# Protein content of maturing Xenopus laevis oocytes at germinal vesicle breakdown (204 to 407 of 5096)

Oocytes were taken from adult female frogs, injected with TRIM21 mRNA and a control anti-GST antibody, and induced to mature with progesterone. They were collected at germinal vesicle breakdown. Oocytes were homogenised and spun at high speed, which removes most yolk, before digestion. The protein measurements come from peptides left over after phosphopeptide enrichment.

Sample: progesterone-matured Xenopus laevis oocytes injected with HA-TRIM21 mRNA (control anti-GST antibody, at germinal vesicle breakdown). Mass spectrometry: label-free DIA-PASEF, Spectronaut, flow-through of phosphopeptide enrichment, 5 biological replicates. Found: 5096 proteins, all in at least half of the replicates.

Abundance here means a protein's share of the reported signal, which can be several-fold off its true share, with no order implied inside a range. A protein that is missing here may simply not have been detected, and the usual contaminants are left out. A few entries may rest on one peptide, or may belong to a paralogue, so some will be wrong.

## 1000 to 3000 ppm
Gene	Protein name
pfn1.S	Profilin
XELAEV_18011255mg	Cystatin domain-containing protein
XELAEV_18014079mg	Peptidase M60 domain-containing protein
XELAEV_18014625mg	Thioredoxin domain-containing protein 17
XELAEV_18037361mg	Uncharacterized protein
ybx1.S	B box-binding protein isoform X1

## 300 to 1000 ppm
Symbol	Name
acaa2.L	3-ketoacyl-CoA thiolase, mitochondrial
acad9.S	Acad9-prov protein
acat1-b	Acetyl-CoA acetyltransferase B, mitochondrial
actr3-a	Actin-related protein 3-A
adh5.L	S-(hydroxymethyl)glutathione dehydrogenase
adsl.L	Adenylosuccinate lyase
ak2.L	Adenylate kinase 2, mitochondrial
akr1a1.L	Aldo-keto reductase family 1 member A1
aldh6a1.S	methylmalonate-semialdehyde dehydrogenase (CoA acylating)
amdhd1.L	Probable imidazolonepropionase
anxa3.L	Annexin
anxa7.S	Annexin
arhgdig.L	Rho GDP dissociation inhibitor (GDI) gamma L homeolog isoform X1
asl.L	Argininosuccinate lyase isoform X1
atp6v1b2.L	Vacuolar proton pump subunit B
bola2.L	BolA family member 2 L homeolog
btf3l4	Transcription factor BTF3 homolog 4
cap1.L	Adenylyl cyclase-associated protein
cct6a.S	T-complex protein 1 subunit zeta
ckmt1b.S	Creatine kinase U-type, mitochondrial
clns1a	Methylosome subunit pICln
cltc.S	Clathrin heavy chain
cpne1.S	C2 domain-containing protein
crlf1.S	Cytokine receptor-like factor 1 isoform X2
ctsc.S	Dipeptidyl peptidase 1
cyct	Cytochrome c, testis-specific
dars1.L	Aspartate--tRNA ligase, cytoplasmic
dtymk.S	dTMP kinase
eef2.1.S	Elongation factor 2
eif2s3.L	protein-synthesizing GTPase
eif3h.L	Eukaryotic translation initiation factor 3 subunit H
eml4.S	Echinoderm microtubule-associated protein-like 4 isoform X2
fkbp2.L	peptidylprolyl isomerase
gca.S	Uncharacterized protein LOC398957 isoform X1
gdi2.L	Rab GDP dissociation inhibitor
gemin7.L	Gem-associated protein 7
glrx.L	Glutaredoxin-1
glrx3.L	Glutaredoxin-3
gpx4.S	Glutathione peroxidase
gsn.S	Gelsolin
habp4.S	Hyaluronan binding protein 4 S homeolog isoform X3
hadha.L	enoyl-CoA hydratase
hadhb.S	Trifunctional enzyme subunit beta, mitochondrial
hba-l5.L	Alpha globin larval-5 L homeolog
hexb.L	Beta-hexosaminidase
hpgds.L	glutathione transferase
hsp90ab1	Heat shock cognate protein HSP 90-beta
hsp90b1.S	Endoplasmin
ifi30.S	Gamma-interferon-inducible lysosomal thiol reductase
kpna7.S	Importin subunit alpha
ldha.L	L-lactate dehydrogenase
LOC100037034	phosphopyruvate hydratase
LOC100037222	Tubulin beta chain
LOC100158432	Alanine--tRNA ligase
LOC108695711	Ovostatin
LOC108697549	60S ribosomal protein L21
LOC108699321	Pentraxin family member
LOC108704467	Filamin-A isoform X2
LOC108706821	Thymosin beta
LOC108707065	V-type proton ATPase subunit G
LOC108712737	Peptidyl-prolyl cis-trans isomerase
LOC108713159	Cullin-associated NEDD8-dissociated protein 1
LOC121393044	Heat shock 70 kDa protein
LOC121393661	Proteasome subunit beta
LOC398450	GDP-L-fucose synthase
LOC432087	Tissue alpha-L-fucosidase
LOC733291	Aminopeptidase
lta4h.L	Leukotriene A-4 hydrolase
map2k1	Dual specificity mitogen-activated protein kinase kinase 1
mapre1.L	Microtubule-associated protein RP/EB family member 1
MGC82602	MGC82602 protein
mpst.L	Thiosulfate sulfurtransferase isoform X1
muc5acl.S	IgGFc-binding protein
myg1.S	Uncharacterized protein
myh10.S	Myosin, heavy chain 10, Non-muscle S homeolog isoform X1
nme2.S	Nucleoside diphosphate kinase A2
npm2.L	Nucleoplasmin isoform X1
npm2.S	Nucleoplasmin-like isoform X1
p4hb.L	Protein disulfide-isomerase
pck2.S	phosphoenolpyruvate carboxykinase (GTP)
pcna.L	Proliferating cell nuclear antigen
pdcd6ip	Programmed cell death 6-interacting protein
pdha1-B-prov	Pyruvate dehydrogenase E1 component subunit alpha
pgam1.L	Phosphoglycerate mutase
pgm1.L	Phosphoglucomutase-1
pgm1.S	Phosphoglucomutase-1
plin2.S	Perilipin
ppia.S	Peptidyl-prolyl cis-trans isomerase
ppic.S	Peptidyl-prolyl cis-trans isomerase
psat1.S	Phosphoserine aminotransferase
psma2	Proteasome subunit alpha type-2
psma4.S	Proteasome subunit alpha type
psmb6.L	Proteasome subunit beta
psmc1.S	26S proteasome regulatory subunit 4
psmc5.L	26S proteasome regulatory subunit 8
psmd1.L	26S proteasome non-ATPase regulatory subunit 1
rarres1.S	Retinoic acid receptor responder (Tazarotene induced) 1 S homeolog isoform X1
rpl11.L	Large ribosomal subunit protein uL5
rpl15.S	Ribosomal protein L15
rpl17.L	Large ribosomal subunit protein uL22
rpl18-b	Large ribosomal subunit protein eL18B
rpl19	Large ribosomal subunit protein eL19
rpl24.S	Large ribosomal subunit protein eL24
rpl27.L	60S ribosomal protein L27
rpl28.S	Large ribosomal subunit protein eL28
rpl35a.S	Large ribosomal subunit protein eL33
rpl37a	Large ribosomal subunit protein eL43
rpl38.L	Large ribosomal subunit protein eL38
rpl4-a	Large ribosomal subunit protein uL4A
rplp2.L	Large ribosomal subunit protein P2
rps11.L	Small ribosomal subunit protein uS17
rps12.S	40S ribosomal protein S12
rps24	Small ribosomal subunit protein eS24
rps3a-a	Small ribosomal subunit protein eS1A
rps3a-b	Small ribosomal subunit protein eS1B
rps5.S	Small ribosomal subunit protein uS7 domain-containing protein
rrm1.S	Ribonucleoside-diphosphate reductase
ruvbl1.S	RuvB-like helicase
sae1	SUMO-activating enzyme subunit 1
serpina3m.L	Serine protease inhibitor A6
snd1.S	Staphylococcal nuclease domain-containing protein
snrpe.L	Small nuclear ribonucleoprotein E
sptan1.S	Spectrin alpha chain, non-erythrocytic 1 isoform X4
stmn1-a	Stathmin-1-A
sub1.S	Activated RNA polymerase II transcriptional coactivator p15
tagln2.S	Transgelin
taldo1.L	Transaldolase
tcaf	TRPM8 channel-associated factor homolog
tuba5.L	Tubulin alpha chain
tubb4a.L	Tubulin beta chain
uba2.S	SUMO-activating enzyme subunit 2
ube2d2	Ubiquitin-conjugating enzyme E2 D2
ube2n.L	Ubiquitin-conjugating enzyme E2 N
ublcp1	Ubiquitin-like domain-containing CTD phosphatase 1
uchl1.L	Ubiquitin carboxyl-terminal hydrolase
uchl1.S	Ubiquitin carboxyl-terminal hydrolase
uchl3.L	Ubiquitin carboxyl-terminal hydrolase
ugp2.L	UTP--glucose-1-phosphate uridylyltransferase
wdr77	Methylosome protein WDR77
XB22164552.S	Cystatin-B
XB5733004.L	LOC733268 protein
XB5909790.S	Thioredoxin domain-containing protein
XELAEV_18000429mg	T-complex protein 1 subunit epsilon
XELAEV_18002669mg	Histone H4
XELAEV_18004985mg	ribose-5-phosphate isomerase
XELAEV_18005217mg	Large ribosomal subunit protein uL6
XELAEV_18005624mg	3-hydroxyacyl-CoA dehydrogenase
XELAEV_18006685mg	Prostaglandin reductase 1
XELAEV_18006921mg	Phosphoserine aminotransferase
XELAEV_18008331mg	Succinyl-CoA:3-ketoacid-coenzyme A transferase
XELAEV_18008384mg	threonine--tRNA ligase
XELAEV_18010675mg	60S ribosomal protein L6
XELAEV_18010724mg	Adenosine 5'-monophosphoramidase HINT1
XELAEV_18011715mg	SMB domain-containing protein
XELAEV_18012453mg	Proteasome subunit beta
XELAEV_18012476mg	ATPase inhibitor, mitochondrial
XELAEV_18013932mg	Ribonucleoside-diphosphate reductase
XELAEV_18014822mg	RING-type E3 ubiquitin transferase
XELAEV_18014917mg	glutathione transferase
XELAEV_18015022mg	Splicing factor, arginine/serine-rich 1
XELAEV_18015146mg	Proteasome subunit beta
XELAEV_18016746mg	Ovochymase-1
XELAEV_18017368mg	ADP-ribosylation factor-like protein 1
XELAEV_18018088mg	Small ribosomal subunit protein eS17
XELAEV_18021174mg	T-complex protein 1 subunit beta
XELAEV_18021632mg	Hsp90 co-chaperone Cdc37
XELAEV_18022830mg	Aspartate aminotransferase
XELAEV_18023070mg	Tetratricopeptide SHNi-TPR domain-containing protein
XELAEV_18023533mg	Myosin-9
XELAEV_18023581mg	Ubiquitin carboxyl-terminal hydrolase
XELAEV_18023965mg	urocanate hydratase
XELAEV_18024368mg	Cathepsin D
XELAEV_18025391mg	Large ribosomal subunit protein uL18 C-terminal eukaryotes domain-containing protein
XELAEV_18025823mg	60S ribosomal protein L29
XELAEV_18025932mg	glutamine--tRNA ligase
XELAEV_18028950mg	Superoxide dismutase
XELAEV_18029577mg	Nucleolin
XELAEV_18030074mg	14-3-3 domain-containing protein
XELAEV_18031319mg	Protein disulfide-isomerase
XELAEV_18031627mg	protein disulfide-isomerase
XELAEV_18031827mg	Tubulin beta chain
XELAEV_18033438mg	GDP-mannose 4,6-dehydratase
XELAEV_18033828mg	Fatty acid-binding protein, adipocyte
XELAEV_18034304mg	Thioredoxin-dependent peroxide reductase, mitochondrial
XELAEV_18036980mg	Phosphoglycerate mutase
XELAEV_18039054mg	Small nuclear ribonucleoprotein Sm D2
XELAEV_18041232mg	AAA+ ATPase domain-containing protein
XELAEV_18041589mg	60S ribosomal protein L7a
XELAEV_18041763mg	Calponin-homology (CH) domain-containing protein
XELAEV_18043844mg	Enoyl reductase (ER) domain-containing protein
XELAEV_18044325mg	Acyl-CoA-binding protein
XELAEV_18044358mg	Uridine 5'-monophosphate synthase
XELAEV_18044802mg	Formimidoyltransferase-cyclodeaminase
XELAEV_18044994mg	Isocitrate dehydrogenase
XELAEV_18045057mg	Fascin
XELAEV_18046315mg	Elongation factor 1-alpha
XELAEV_18047428mg	60 kDa heat shock protein, mitochondrial
XELAEV_18047894mg	D-3-phosphoglycerate dehydrogenase